Title: SH3KBP1 – SH3 domain containing kinase binding protein 1 in Macaca fascicularis [A0A2K5W718]

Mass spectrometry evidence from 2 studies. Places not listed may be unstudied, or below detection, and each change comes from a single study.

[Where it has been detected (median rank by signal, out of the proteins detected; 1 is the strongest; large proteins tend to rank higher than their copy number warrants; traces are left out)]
* spinal cord; #1800 of 5200 (1 study)
* cerebral cortex; #2000 of 5300 (1 study)

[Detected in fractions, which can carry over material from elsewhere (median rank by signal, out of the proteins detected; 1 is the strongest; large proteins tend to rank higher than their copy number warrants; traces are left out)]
* cerebral cortex, synaptosomes; #1200 of 7900 (1 study)